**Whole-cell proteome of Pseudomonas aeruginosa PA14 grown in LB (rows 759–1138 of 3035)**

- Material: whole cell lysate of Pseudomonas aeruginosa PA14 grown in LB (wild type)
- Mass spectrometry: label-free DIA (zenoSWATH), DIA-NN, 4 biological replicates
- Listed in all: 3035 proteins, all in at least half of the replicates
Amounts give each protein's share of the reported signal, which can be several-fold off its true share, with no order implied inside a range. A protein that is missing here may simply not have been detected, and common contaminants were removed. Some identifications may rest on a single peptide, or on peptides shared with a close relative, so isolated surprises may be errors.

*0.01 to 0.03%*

| gene name | accession | description |
| --- | --- | --- |
| acpP | A0A9Q9N3W8 | Acyl carrier protein |
| aguA | A0A9Q9N289 | Agmatine deiminase |
| algP | A0A9Q9JZR5 | Alginate regulator AlgP |
| alkT | A0A9Q9JUV6 | Rubredoxin-NAD(+) reductase AlkT |
| amiC | A0A9Q9JXZ7 | Aliphatic amidase expression-regulating protein AmiC |
| amiE | A0A9Q9JYQ6 | Aliphatic amidase |
| ampDh3 | A0A9Q9N0G9 | N-acetylmuramoyl-L-alanine amidase |
| apbC | A0A9Q9K2H7 | Iron-sulfur cluster carrier protein |
| apeB | A0A9Q9JY64 | Probable M18 family aminopeptidase 2 |
| apt | A0A9Q9JVU5 | Adenine phosphoribosyltransferase |
| argE | A0A9Q9NAZ1 | Acetylornithine deacetylase |
| argF | A0A9Q9K2V1 | Ornithine carbamoyltransferase |
| arnA | A0A9Q9JXM2 | Bifunctional polymyxin resistance protein ArnA |
| aroE | A0A9Q9JVB6 | Shikimate dehydrogenase (NADP(+)) |
| astE | A0A9Q9JX51 | Succinylglutamate desuccinylase |
| bamA | A0A9Q9JXG1 | Outer membrane protein assembly factor BamA |
| bamC | A0A9Q9JS18 | Outer membrane protein assembly factor BamC |
| bauA | A0A9Q9K145 | Beta-alanine--pyruvate aminotransferase |
| betA | A0A9Q9N678 | Oxygen-dependent choline dehydrogenase |
| bglX | A0A9Q9JWA0 | beta-glucosidase |
| ccmE | A0A9Q9JSA4 | Cytochrome c-type biogenesis protein CcmE |
| ccmI | A0A9Q9JVY8 | C-type cytochrome biogenesis protein CcmI |
| ccoG | A0A9Q9K125 | Cytochrome c oxidase accessory protein CcoG |
| cgtA | A0A9Q9JYD1 |  |
| cheB | A0A9Q9JXE7 | Protein-glutamate methylesterase/protein-glutamine glutaminase |
| clpA | A0A9Q9N8I3 | ATP-dependent Clp protease ATP-binding subunit ClpA |
| cmk | A0A9Q9K0F3 | Cytidylate kinase |
| cobW | A0A9Q9K382 | Cobalamin biosynthesis protein CobW |
| cttP | A0A9Q9K1S3 | Trichloroethylene chemotactic transducer CttP |
| cueR | A0A9Q9JZF6 | Cu(I)-responsive transcriptional regulator |
| cysB | A0A9Q9N427 | HTH-type transcriptional regulator CysB |
| cysM | A0A9Q9JSA0 | Cysteine synthase |
| dapE | A0A9Q9NA26 | Succinyl-diaminopimelate desuccinylase |
| dauA | A0A9Q9JX01 | FAD-dependent catabolic D-arginine dehydrogenase DauA |
| dctP | A0A9Q9JUJ6 | C4-dicarboxylate TRAP substrate-binding protein DctP |
| der | A0A9Q9N7E5 |  |
| dnaJ | A0A9Q9JTR6 | Chaperone protein DnaJ |
| dsbG | A0A9Q9K0H5 | Thiol:disulfide interchange protein |
| dxs | A0A9Q9K2M8 | 1-deoxy-D-xylulose-5-phosphate synthase |
| erpA | A0A9Q9JW98 | Iron-sulfur cluster insertion protein ErpA |
| fimL | A0A9Q9JQY1 | Type IV pilus/biofilm regulator FimL |
| fimV | A0A9Q9K2F6 | Type IV pilus assembly protein FimV |
| fimX | A0A9Q9JTZ8 | Cyclic di-GMP-binding protein FimX |
| fleQ | A0A9Q9JS49 | Transcriptional regulator FleQ |
| flgZ | A0A9Q9N964 | Flagellar brake protein FlgZ |
| fliD | A0A9Q9JRW1 | Flagellar hook-associated protein 2 |
| folC | A0A9Q9JYR5 | Dihydrofolate synthase/folylpolyglutamate synthase |
| folE | A0A9Q9N9Q2 | GTP cyclohydrolase 1 |
| folP | A0A9Q9K063 | Dihydropteroate synthase |
| folX | A0A9Q9JYJ2 | Dihydroneopterin triphosphate 2'-epimerase |
| ftsA | A0A9Q9JYJ4 | Cell division protein FtsA |
| ftsH | A0A9Q9N166 | ATP-dependent zinc metalloprotease FtsH |
| ftsZ | A0A9Q9JU86 | Cell division protein FtsZ |
| gdhB | A0A9Q9K331 | NAD-glutamate dehydrogenase GdhB |
| ggt | A0A9Q9JRD5 | Glutathione hydrolase proenzyme |
| glcE | A0A9Q9K179 | Glycolate oxidase subunit GlcE |
| glgB | A0A9Q9N4N8 | 1,4-alpha-glucan branching enzyme GlgB |
| gmd | A0A9Q9K048 | GDP-mannose 4,6-dehydratase |
| gmk | A0A9Q9K0H6 | Guanylate kinase |
| grpE | A0A9Q9JV49 | Protein GrpE |
| gshA | A0A9Q9N626 | Glutamate--cysteine ligase |
| guaD | A0A9Q9JR28 | Guanine deaminase |
| hchA | A0A9Q9N057 | Protein/nucleic acid deglycase HchA |
| hemE | A0A9Q9JU93 | Uroporphyrinogen decarboxylase |
| hflX | A0A9Q9JZ44 |  |
| hisC | A0A9Q9NAG7 | Histidinol-phosphate aminotransferase |
| hisF | A0A9Q9JVV9 | Imidazole glycerol phosphate synthase subunit HisF |
| hisG | A0A9Q9JT62 | ATP phosphoribosyltransferase |
| hisI | A0A9Q9JVQ6 | Phosphoribosyl-AMP cyclohydrolase |
| hrpA | A0A9Q9N3K8 | ATP-dependent RNA helicase HrpA |
| hscA | A0A9Q9K1H6 | Chaperone protein HscA homolog |
| hslV | A0A9Q9JUH1 | ATP-dependent protease subunit HslV |
| hutG | A0A9Q9JZF3 | N-formylglutamate deformylase |
| hutI | A0A9Q9JU88 | Imidazolonepropionase |
| hydA | A0A9Q9N2D7 | Dihydropyrimidinase |
| ilvA | A0A9Q9JVW2 | L-threonine dehydratase |
| impA | A0A9Q9K198 | Metalloprotease ImpA |
| ispF | A0A9Q9K394 | 2-C-methyl-D-erythritol 2,4-cyclodiphosphate synthase |
| ispH | A0A9Q9JTG4 | 4-hydroxy-3-methylbut-2-enyl diphosphate reductase |
| lasA | A0A9Q9N9L0 | Elastinolytic metalloprotease LasA |
| lecA | A0A9Q9N8S2 | PA-I galactophilic lectin |
| leuD | A0A9Q9N3R9 | 3-isopropylmalate dehydratase small subunit |
| ligA | A0A9Q9JVF2 | DNA ligase |
| liuB | A0A9Q9JWB7 | Methylcrotonyl-CoA carboxylase subunit beta |
| liuR | A0A9Q9JVS0 | Liu genes transcriptional regulator LiuR |
| lptD | A0A9Q9N7B5 | LPS-assembly protein LptD |
| lptE | A0A9Q9JWS6 | LPS-assembly lipoprotein LptE |
| lpxD | A0A9Q9JXG5 | UDP-3-O-acylglucosamine N-acyltransferase |
| lysA | A0A9Q9N6N1 | Diaminopimelate decarboxylase |
| maiA | A0A9Q9JQ70 | Maleylacetoacetate isomerase |
| mcpN | A0A9Q9NCF9 | Nitrate chemoreceptor McpN |
| mdpA | A0A9Q9JT29 | Metallopeptidase MdpA |
| mexA | A0A9Q9K233 | Multidrug efflux RND transporter periplasmic adaptor subunit MexA |
| mexB | A0A9Q9N2D2 | Efflux pump membrane transporter |
| mexL | A0A9Q9JXE3 | Efflux system transcriptional repressor MexL |
| minC | A0A9Q9K3Q3 | Probable septum site-determining protein MinC |
| mmsB | A0A9Q9JXU7 | 3-hydroxyisobutyrate dehydrogenase |
| mnmC | A0A9Q9N933 | tRNA 5-methylaminomethyl-2-thiouridine biosynthesis bifunctional protein MnmC |
| mnmG | A0A9Q9JV76 | tRNA uridine 5-carboxymethylaminomethyl modification enzyme MnmG |
| msrB | A0A9Q9N9E8 | Peptide methionine sulfoxide reductase MsrB |
| mtnA | A0A9Q9K2D8 | Methylthioribose-1-phosphate isomerase |
| murE | A0A9Q9JT40 | UDP-N-acetylmuramoyl-L-alanyl-D-glutamate--2,6-diaminopimelate ligase |
| N8E94_00750 | A0A9Q9JVJ9 | Nucleoside 2-deoxyribosyltransferase |
| N8E94_00770 | A0A9Q9JVW5 | Adenine deaminase |
| N8E94_00995 | A0A9Q9K168 | proton-translocating NAD(P)(+) transhydrogenase |
| N8E94_01315 | A0A9Q9JQU0 | Hcp family type VI secretion system effector |
| N8E94_01335 | A0A9Q9N732 | ATP synthase |
| N8E94_01380 | A0A9Q9JXB4 | YaaW family protein |
| N8E94_01575 | A0A9Q9NBC1 | Glutamine synthetase family protein |
| N8E94_01645 | A0A9Q9N831 | DUF2059 domain-containing protein |
| N8E94_01745 | A0A9Q9K0Y3 | YegP family protein |
| N8E94_01780 | A0A9Q9K1Z3 | HAD family phosphatase |
| N8E94_01970 | A0A9Q9JWB4 | Insulinase family protein |
| N8E94_02090 | A0A9Q9JWD2 | Pyridoxal phosphate homeostasis protein |
| N8E94_02340 | A0A9Q9N778 | CoA transferase |
| N8E94_02455 | A0A9Q9JW07 | Virginiamycin B lyase |
| N8E94_02460 | A0A9Q9JXP6 | Protein phosphatase 2C domain-containing protein |
| N8E94_02535 | A0A9Q9JXQ7 | Glycine cleavage system transcriptional repressor |
| N8E94_02795 | A0A9Q9N891 | LemA family protein |
| N8E94_02820 | A0A9Q9K183 | DUF1090 domain-containing protein |
| N8E94_02900 | A0A9Q9JW34 | Methyltransferase domain-containing protein |
| N8E94_03020 | A0A9Q9N6W8 | GatB/YqeY domain-containing protein |
| N8E94_03060 | A0A9Q9JWC5 | SpoVR family protein |
| N8E94_03065 | A0A9Q9JW77 | UPF0229 protein N8E94_03065 |
| N8E94_03170 | A0A9Q9N2J1 | Phosphoglycolate phosphatase |
| N8E94_04500 | A0A9Q9JWN6 | SDR family oxidoreductase |
| N8E94_04555 | A0A9Q9JX99 | NAD-dependent epimerase/dehydratase family protein |
| N8E94_04900 | A0A9Q9JXH7 | serine-type D-Ala-D-Ala carboxypeptidase |
| N8E94_04995 | A0A9Q9N8L2 | DUF1820 family protein |
| N8E94_05070 | A0A9Q9N2W6 | Lrp/AsnC family transcriptional regulator |
| N8E94_05240 | A0A9Q9N2X6 | MetQ/NlpA family ABC transporter substrate-binding protein |
| N8E94_05275 | A0A9Q9JXJ1 | Fatty acid--CoA ligase |
| N8E94_05430 | A0A9Q9JXL1 | D-glycerate dehydrogenase |
| N8E94_05510 | A0A9Q9JXL9 | Class I SAM-dependent methyltransferase |
| N8E94_05545 | A0A9Q9JXR2 | nitrate reductase (quinone) |
| N8E94_05635 | A0A9Q9K2C6 | Alpha/beta hydrolase |
| N8E94_05640 | A0A9Q9JXS4 | Amino acid ABC transporter substrate-binding protein |
| N8E94_05870 | A0A9Q9JYY7 | Glycine zipper 2TM domain-containing protein |
| N8E94_05980 | A0A9Q9N7Q9 | Amidohydrolase |
| N8E94_05990 | A0A9Q9K1I3 | Aldo/keto reductase |
| N8E94_06255 | A0A9Q9JZ45 | Phospholipase D family protein |
| N8E94_06340 | A0A9Q9JY26 | YqfO family protein |
| N8E94_06450 | A0A9Q9K1M1 | Bacteriophage N4 adsorption protein B |
| N8E94_06500 | A0A9Q9N357 | PspA/IM30 family protein |
| N8E94_06705 | A0A9Q9JZA9 | Heavy metal translocating P-type ATPase |
| N8E94_06745 | A0A9Q9NBW9 | Isocitrate lyase/phosphoenolpyruvate mutase family protein |
| N8E94_06820 | A0A9Q9NBX4 | cysteine desulfurase |
| N8E94_07085 | A0A9Q9JZG4 | MBL fold metallo-hydrolase |
| N8E94_07135 | A0A9Q9JY85 | Response regulator transcription factor |
| N8E94_07265 | A0A9Q9N3B0 | PhzF family phenazine biosynthesis protein |
| N8E94_07700 | A0A9Q9JXR1 | Glycosyltransferase |
| N8E94_07785 | A0A9Q9K2Y0 | Osmoprotectant NAGGN system M42 family peptidase |
| N8E94_07795 | A0A9Q9K3F3 | asparagine synthase (glutamine-hydrolyzing) |
| N8E94_08005 | A0A9Q9JXV3 | Glu/Leu/Phe/Val dehydrogenase |
| N8E94_08345 | A0A9Q9K4A6 | Glutamine synthetase family protein |
| N8E94_08420 | A0A9Q9K3L2 | MarR family transcriptional regulator |
| N8E94_08490 | A0A9Q9JZ15 | Amino acid adenylation domain-containing protein |
| N8E94_08660 | A0A9Q9N977 | HIT family protein |
| N8E94_08850 | A0A9Q9JY56 | Peptidyl-prolyl cis-trans isomerase |
| N8E94_08895 | A0A9Q9N985 | HAD family phosphatase |
| N8E94_09235 | A0A9Q9JZ17 | ABC-type transport auxiliary lipoprotein family protein |
| N8E94_09280 | A0A9Q9N3P4 | Spy/CpxP family protein refolding chaperone |
| N8E94_09410 | A0A9Q9JYB2 | 2-dehydro-3-deoxy-phosphogluconate aldolase |
| N8E94_09665 | A0A9Q9K301 | SDR family oxidoreductase |
| N8E94_09945 | A0A9Q9K3X9 | Alpha/beta hydrolase fold domain-containing protein |
| N8E94_10080 | A0A9Q9K0L5 | YggL family protein |
| N8E94_10110 | A0A9Q9N9B5 | YqjD family protein |
| N8E94_10210 | A0A9Q9JZD3 | Lysozyme inhibitor LprI family protein |
| N8E94_10230 | A0A9Q9JYK2 | Universal stress protein |
| N8E94_10265 | A0A9Q9N9B9 | PasA protein |
| N8E94_10535 | A0A9Q9JZ13 | TetR/AcrR family transcriptional regulator |
| N8E94_10805 | A0A9Q9N893 | Precorrin-8X methylmutase |
| N8E94_10820 | A0A9Q9NCD3 | Transporter substrate-binding domain-containing protein |
| N8E94_10975 | A0A9Q9NCE0 | Acyl-CoA thioesterase II |
| N8E94_11010 | A0A9Q9K0W6 | DoxX family protein |
| N8E94_11060 | A0A9Q9K2R0 | L,D-transpeptidase family protein |
| N8E94_11120 | A0A9Q9N8B0 | Phospho-2-dehydro-3-deoxyheptonate aldolase |
| N8E94_11330 | A0A9Q9JYW7 | ABC transporter ATP-binding protein |
| N8E94_11400 | A0A9Q9JZC0 | SpoIIE family protein phosphatase |
| N8E94_11555 | A0A9Q9JYY9 | PhzF family phenazine biosynthesis protein |
| N8E94_11900 | A0A9Q9JZH9 | Alpha/beta hydrolase |
| N8E94_12205 | A0A9Q9K3K4 | PepSY domain-containing protein |
| N8E94_12435 | A0A9Q9JZ86 | Replication-associated recombination protein A |
| N8E94_12455 | A0A9Q9K429 | Glycosyl transferase family protein |
| N8E94_12545 | A0A9Q9K0I3 | Polyamine ABC transporter substrate-binding protein |
| N8E94_12660 | A0A9Q9NCK5 | Response regulator |
| N8E94_13120 | A0A9Q9K4K2 | TldD/PmbA family protein |
| N8E94_14105 | A0A9Q9K108 | NAD(P)/FAD-dependent oxidoreductase |
| N8E94_14290 | A0A9Q9NCT1 | TauD/TfdA family dioxygenase |
| N8E94_14350 | A0A9Q9N4L3 | Glucose/quinate/shikimate family membrane-bound PQQ-dependent dehydrogenase |
| N8E94_14445 | A0A9Q9N906 | GNAT family N-acetyltransferase |
| N8E94_14480 | A0A9Q9JZY1 | Gluconate 2-dehydrogenase subunit 3 family protein |
| N8E94_14660 | A0A9Q9N8X4 | GNAT family N-acetyltransferase |
| N8E94_14670 | A0A9Q9N919 | Ferritin-like domain-containing protein |
| N8E94_14685 | A0A9Q9K0X7 | Phage Gp37/Gp68 family protein |
| N8E94_14890 | A0A9Q9N9V8 | TetR/AcrR family transcriptional regulator |
| N8E94_15605 | A0A9Q9JWA1 | Transglutaminase family protein |
| N8E94_15705 | A0A9Q9N4S1 | VOC family protein |
| N8E94_15720 | A0A9Q9JQ59 | DUF3203 family protein |
| N8E94_16015 | A0A9Q9N9J2 | ABC-F family ATPase |
| N8E94_16105 | A0A9Q9JV24 | Sugar ABC transporter substrate-binding protein |
| N8E94_16385 | A0A9Q9N3X9 | Glutathione S-transferase |
| N8E94_16800 | A0A9Q9JVA8 | Extracellular solute-binding protein |
| N8E94_17035 | A0A9Q9N421 | Putative phosphoenolpyruvate synthase regulatory protein |
| N8E94_17130 | A0A9Q9N9N4 | Phospho-2-dehydro-3-deoxyheptonate aldolase |
| N8E94_17675 | A0A9Q9JV82 | NADP-dependent oxidoreductase |
| N8E94_17700 | A0A9Q9JR81 | GFA family protein |
| N8E94_17810 | A0A9Q9N5R4 | Alpha/beta fold hydrolase |
| N8E94_18345 | A0A9Q9JXA1 | GntR family transcriptional regulator |
| N8E94_18655 | A0A9Q9MZU7 | Chemotaxis protein CheA |
| N8E94_18660 | A0A9Q9N4C9 | Protein phosphatase CheZ |
| N8E94_18780 | A0A9Q9JRJ8 | EAL domain-containing protein |
| N8E94_18995 | A0A9Q9JRD7 | GNAT family N-acetyltransferase |
| N8E94_19140 | A0A9Q9N591 | VOC family protein |
| N8E94_19185 | A0A9Q9JX00 | YciI family protein |
| N8E94_19235 | A0A9Q9JW83 | Amino acid ABC transporter ATP-binding protein |
| N8E94_19470 | A0A9Q9JWB5 | Sulfurtransferase |
| N8E94_19490 | A0A9Q9JSN1 | Outer membrane protein transport protein |
| N8E94_19770 | A0A9Q9JRN7 | Thioredoxin family protein |
| N8E94_19885 | A0A9Q9JSS7 | Class I SAM-dependent methyltransferase |
| N8E94_19935 | A0A9Q9JRQ9 | SRPBCC family protein |
| N8E94_19945 | A0A9Q9JRL8 | NAD(P)H-dependent FMN reductase |
| N8E94_20335 | A0A9Q9JSY6 | Bifunctional allantoicase/(S)-ureidoglycine aminohydrolase |
| N8E94_20340 | A0A9Q9JXE6 | CAP domain-containing protein |
| N8E94_20705 | A0A9Q9JRW5 | Tetratricopeptide repeat protein |
| N8E94_20820 | A0A9Q9N4S0 | Beta-lactamase family protein |
| N8E94_21030 | A0A9Q9JT87 | Glycine cleavage system transcriptional repressor |
| N8E94_21455 | A0A9Q9JXT3 | Uncharacterized protein |
| N8E94_21825 | A0A9Q9JWQ1 | BolA/IbaG family iron-sulfur metabolism protein |
| N8E94_21845 | A0A9Q9JSC1 | NAD(P)H-dependent oxidoreductase |
| N8E94_21870 | A0A9Q9JYM9 | Peroxiredoxin |
| N8E94_21950 | A0A9Q9JYP2 | OmpA family protein |
| N8E94_21955 | A0A9Q9N0G0 | MBL fold metallo-hydrolase |
| N8E94_22005 | A0A9Q9JSE0 | Uncharacterized protein |
| N8E94_22080 | A0A9Q9JSC8 | RidA family protein |
| N8E94_22370 | A0A9Q9JWX4 | Folate-binding protein YgfZ |
| N8E94_22460 | A0A9Q9JSN9 | NAD(P)-dependent oxidoreductase |
| N8E94_23040 | A0A9Q9N6N2 | DUF853 domain-containing protein |
| N8E94_23250 | A0A9Q9JYF8 | Acyl-CoA dehydrogenase |
| N8E94_23320 | A0A9Q9JU58 | Trans-acting enoyl reductase family protein |
| N8E94_23360 | A0A9Q9N5W4 | Insulin-cleaving metalloproteinase outer membrane protein |
| N8E94_23435 | A0A9Q9N5W9 | Chromosome partitioning protein ParB |
| N8E94_23485 | A0A9Q9JSY2 | Small-conductance mechanosensitive channel |
| N8E94_23720 | A0A9Q9JYL5 | Alpha/beta hydrolase |
| N8E94_23745 | A0A9Q9N6S1 | Nif3-like dinuclear metal center hexameric protein |
| N8E94_23780 | A0A9Q9JSZ6 | STAS domain-containing protein |
| N8E94_23850 | A0A9Q9JSY3 | HPr family phosphocarrier protein |
| N8E94_23885 | A0A9Q9N0T4 | UPF0307 protein N8E94_23885 |
| N8E94_24040 | A0A9Q9N0U4 | ABC transporter permease subunit |
| N8E94_24355 | A0A9Q9N0W4 | Single-stranded DNA-binding protein |
| N8E94_24670 | A0A9Q9K1F5 | DUF2845 domain-containing protein |
| N8E94_24800 | A0A9Q9JT92 | Deoxycytidine deaminase |
| N8E94_24955 | A0A9Q9JXS2 | CreA family protein |
| N8E94_24980 | A0A9Q9JTK0 | Polyprenyl synthetase family protein |
| N8E94_24995 | A0A9Q9JTH5 | Peptidyl-prolyl cis-trans isomerase |
| N8E94_25015 | A0A9Q9N6Z0 | endopeptidase La |
| N8E94_25375 | A0A9Q9JTP1 | PA4642 family protein |
| N8E94_25390 | A0A9Q9JTM9 | Hypoxanthine-guanine phosphoribosyltransferase |
| N8E94_25450 | A0A9Q9JTQ0 | Renalase |
| N8E94_25620 | A0A9Q9JTR7 | Iron ABC transporter substrate-binding protein |
| N8E94_25705 | A0A9Q9JTV8 | DUF4124 domain-containing protein |
| N8E94_25805 | A0A9Q9JV19 | Neutral zinc metallopeptidase |
| N8E94_25905 | A0A9Q9N5M6 | DUF2845 domain-containing protein |
| N8E94_26165 | A0A9Q9JY63 | Acetyl-CoA C-acetyltransferase |
| N8E94_26465 | A0A9Q9K0C6 | DUF2333 family protein |
| N8E94_26620 | A0A9Q9K0E5 | Oxaloacetate decarboxylase |
| N8E94_26630 | A0A9Q9K0U5 | PsiF family protein |
| N8E94_26830 | A0A9Q9JU15 | Branched-chain amino acid ABC transporter substrate-binding protein |
| N8E94_27050 | A0A9Q9NAT9 | HDOD domain-containing protein |
| N8E94_27090 | A0A9Q9JZT2 | Membrane integrity-associated transporter subunit PqiC |
| N8E94_27130 | A0A9Q9JYI1 | ADP-ribose pyrophosphatase |
| N8E94_27310 | A0A9Q9JVL1 | Serine/threonine protein kinase |
| N8E94_27330 | A0A9Q9N1F1 | Glycosyltransferase family 4 protein |
| N8E94_27405 | A0A9Q9N1F5 | Bifunctional O-acetylhomoserine aminocarboxypropyltransferase/cysteine synthase |
| N8E94_27815 | A0A9Q9JZG3 | Formimidoylglutamate deiminase |
| N8E94_27830 | A0A9Q9JUG1 | DUF924 family protein |
| N8E94_28050 | A0A9Q9JUC3 | SDR family oxidoreductase |
| N8E94_28060 | A0A9Q9JUI7 | ABC transporter ATP-binding protein |
| N8E94_28395 | A0A9Q9N1M2 | Extracellular solute-binding protein |
| N8E94_28415 | A0A9Q9NAZ5 | 2-octaprenyl-3-methyl-6-methoxy-1,4-benzoquinol hydroxylase |
| N8E94_28475 | A0A9Q9N1M7 | HlyD family efflux transporter periplasmic adaptor subunit |
| N8E94_28495 | A0A9Q9NAZ8 | CDP-6-deoxy-delta-3,4-glucoseen reductase |
| N8E94_28985 | A0A9Q9JUN5 | Exodeoxyribonuclease III |
| N8E94_29000 | A0A9Q9JWA6 | YicC family protein |
| N8E94_29040 | A0A9Q9NB15 | SDR family oxidoreductase |
| N8E94_29205 | A0A9Q9N1S0 | Acyl-CoA thioesterase |
| N8E94_29240 | A0A9Q9JZZ5 | Choline ABC transporter substrate-binding protein |
| N8E94_29460 | A0A9Q9NB30 | Putative glucose-6-phosphate 1-epimerase |
| N8E94_29465 | A0A9Q9JZD7 | DUF3299 domain-containing protein |
| N8E94_29530 | A0A9Q9N6S4 | Biotin carboxylase |
| N8E94_29840 | A0A9Q9NB47 |  |
| N8E94_29845 | A0A9Q9JZJ2 | Vitamin B12-dependent ribonucleotide reductase |
| N8E94_29895 | A0A9Q9K1F9 | Cysteine hydrolase |
| N8E94_29955 | A0A9Q9JV50 | Acyl-CoA thioesterase |
| N8E94_30000 | A0A9Q9N6V0 | Tim44 domain-containing protein |
| N8E94_30170 | A0A9Q9K0C4 | Probable chromosome-partitioning protein ParB |
| nadC | A0A9Q9NAI2 | nicotinate-nucleotide diphosphorylase (carboxylating) |
| nagZ | A0A9Q9K356 | Beta-hexosaminidase |
| narX | A0A9Q9JWZ9 | Sensor protein |
| nmoA | A0A9Q9JY80 | Propionate 3-nitronate monooxygenase |
| nqrA | A0A9Q9K3J6 | Na(+)-translocating NADH-quinone reductase subunit A |
| nudC | A0A9Q9JQI4 | NAD-capped RNA hydrolase NudC |
| nudE | A0A9Q9NAY5 | ADP compounds hydrolase NudE |
| nuoI | A0A9Q9K3L0 | NADH-quinone oxidoreductase subunit I |
| nusB | A0A9Q9JXA8 | Transcription antitermination protein NusB |
| opmH | A0A9Q9JU08 | Efflux transporter outer membrane subunit OpmH |
| oprM | A0A9Q9N6S3 | Multidrug efflux RND transporter outer membrane channel subunit OprM |
| orn | A0A9Q9N1D1 | Oligoribonuclease |
| oxyR | A0A9Q9JZ83 | Oxidative stress transcriptional regulator OxyR |
| panC | A0A9Q9JTU2 | Pantothenate synthetase |
| parE | A0A9Q9N5U6 | DNA topoisomerase 4 subunit B |
| pcm | A0A9Q9N4R8 | Protein-L-isoaspartate O-methyltransferase |
| pcnB | A0A9Q9JYP7 | Poly(A) polymerase I |
| pctA | A0A9Q9N562 | Methyl-accepting chemotaxis protein PctC |
| pepP | A0A9Q9JZP5 | Xaa-Pro aminopeptidase |
| pgl | A0A9Q9K2X9 | 6-phosphogluconolactonase |
| phoP | A0A9Q9N652 | Two-component system response regulator PhoP |
| pilJ | A0A9Q9N2C6 | Chemotaxis chemoreceptor PilJ |
| pilT | A0A9Q9K221 | Type IV pilus twitching motility protein PilT |
| pilZ | A0A9Q9JYX6 | Cyclic di-GMP-binding protein PilZ |
| pmrA | A0A9Q9JTW9 | Two-component system response regulator PrmA |
| pncB | A0A9Q9JSV3 | Nicotinate phosphoribosyltransferase |
| polA | A0A9Q9N6C0 | DNA polymerase I |
| potA | A0A9Q9JVR5 | Spermidine/putrescine import ATP-binding protein PotA |
| ppc | A0A9Q9K368 | Phosphoenolpyruvate carboxylase |
| ppk1 | A0A9Q9JUN8 | Polyphosphate kinase |
| pprB | A0A9Q9JX53 | Two-component response regulator PprB |
| ppx | A0A9Q9JUM8 | Exopolyphosphatase |
| pqsE | A0A9Q9JWF9 | 2-aminobenzoylacetyl-CoA thioesterase PqsE |
| prfA | A0A9Q9N667 | Peptide chain release factor 1 |
| prfC | A0A9Q9N2Y6 | Peptide chain release factor 3 |
| proC | A0A9Q9K1G5 | Pyrroline-5-carboxylate reductase |
| prpD | A0A9Q9JYS2 | 2-methylcitrate dehydratase |
| pstS | A0A9Q9JV55 | Phosphate-binding protein |
| ptsP | A0A9Q9N6P6 | phosphoenolpyruvate--protein phosphotransferase |
| purD | A0A9Q9JZK7 | Phosphoribosylamine--glycine ligase |
| pyrF | A0A9Q9K449 | Orotidine 5'-phosphate decarboxylase |
| rbsK | A0A9Q9N4U0 | Ribokinase |
| recA | A0A9Q9JXI2 | Protein RecA |
| recD | A0A9Q9JXN8 | RecBCD enzyme subunit RecD |
| recQ | A0A9Q9K026 | DNA helicase RecQ |
| rfaD | A0A9Q9N854 | ADP-L-glycero-D-manno-heptose-6-epimerase |
| rhlA | A0A9Q9JXZ9 | 3-(3-hydroxydecanoyloxy)decanoate synthase |
| rhlB | A0A9Q9JX04 | ATP-dependent RNA helicase RhlB |
| rhlE | A0A9Q9N863 | ATP-dependent RNA helicase RhlE |
| ribBA | A0A9Q9NBN8 | 3,4-dihydroxy-2-butanone 4-phosphate synthase |
| rlmH | A0A9Q9JX02 | Ribosomal RNA large subunit methyltransferase H |
| rluD | A0A9Q9N0Z5 | Pseudouridine synthase |
| rpiA | A0A9Q9JVP8 | Ribose-5-phosphate isomerase A |
| rsmD | A0A9Q9K0E2 | Ribosomal RNA small subunit methyltransferase D |
| ruvB | A0A9Q9N4U7 | Holliday junction branch migration complex subunit RuvB |
| sdhC | A0A9Q9JS31 | Succinate dehydrogenase cytochrome b556 subunit |
| secD | A0A9Q9JXB0 | Protein translocase subunit SecD |
| serB | A0A9Q9JU46 | Phosphoserine phosphatase |
| speA | A0A9Q9JVA1 | Biosynthetic arginine decarboxylase |
| speD | A0A9Q9K1R9 | S-adenosylmethionine decarboxylase proenzyme |
| tagQ | A0A9Q9JVC3 | Type VI secretion system-associated lipoprotein TagQ |
| tatA | A0A9Q9JUI2 | Sec-independent protein translocase protein TatA |
| thiE | A0A9Q9K195 | Thiamine-phosphate synthase |
| tldD | A0A9Q9N5B1 | Metalloprotease TldD |
| tmk | A0A9Q9NCC1 | Thymidylate kinase |
| tolQ | A0A9Q9JYE3 | Tol-Pal system protein TolQ |
| tpm | A0A9Q9K3S2 | Thiopurine S-methyltransferase |
| triC | A0A9Q9K0N7 | Triclosan efflux RND transporter permease subunit TriC |
| trpB | A0A9Q9JVM1 | Tryptophan synthase beta chain |
| trpC | A0A9Q9JWG5 | Indole-3-glycerol phosphate synthase |
| truB | A0A9Q9JTY9 | tRNA pseudouridine synthase B |
| tsiT | A0A9Q9JWY3 | Type VI secretion system immunity protein TsiT |
| tusD | A0A9Q9N8I7 | Sulfurtransferase complex subunit TusD |
| ubiB | A0A9Q9JUD5 | Probable protein kinase UbiB |
| ubiC | A0A9Q9N7M2 | Probable chorismate pyruvate-lyase |
| uvrB | A0A9Q9JZG0 | UvrABC system protein B |
| uvrY | A0A9Q9NCK2 | UvrY/SirA/GacA family response regulator transcription factor |
| waaF | A0A9Q9N7B3 | lipopolysaccharide heptosyltransferase II |
| xthA | A0A9Q9K0N6 | Exodeoxyribonuclease III |
| yegS | A0A9Q9NCA8 | Probable lipid kinase YegS-like |
| yejK | A0A9Q9K1Y6 | Nucleoid-associated protein YejK |
| yrfG | A0A9Q9JYX1 | GMP/IMP nucleotidase |
| zapE | A0A9Q9JT63 | Cell division protein ZapE |
| zipA | A0A9Q9JR41 | Cell division protein ZipA |